**Regulator of nonsense transcripts UPF3 (UPF3) in Arabidopsis thaliana [Q9FVW4]**

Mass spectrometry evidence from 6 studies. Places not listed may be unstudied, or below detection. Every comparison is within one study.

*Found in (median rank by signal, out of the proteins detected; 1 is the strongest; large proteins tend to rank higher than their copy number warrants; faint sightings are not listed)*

  root  rank 3400 of 7800 (2 studies, 1600 to 5200)
  whole plant  rank 4000 of 8400 (2 studies, 3500 to 4500)
  seedling  rank 3900 of 5800 (1 study)
  seed  rank 5300 of 7800 (1 study)

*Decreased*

  nitrogen starvation vs control with nitrogen, in atg5 knockout, in Arabidopsis thaliana plants: 1.5-fold (n=4)